Drosophila melanogaster Alkyl transferase (Dhdds) [Q9W3M6]

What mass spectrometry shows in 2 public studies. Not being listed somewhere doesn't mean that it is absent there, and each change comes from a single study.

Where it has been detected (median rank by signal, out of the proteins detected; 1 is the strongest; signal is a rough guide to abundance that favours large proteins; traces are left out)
  prepupa | #2400 of 6900 (1 study)
  larva | #2600 of 5100 (2 studies, 2500 to 2700)

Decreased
  heterozygous atg2 mutation vs mtDNA mutator alone, in whole third instar Drosophila melanogaster larvae: 1.5× (n=4)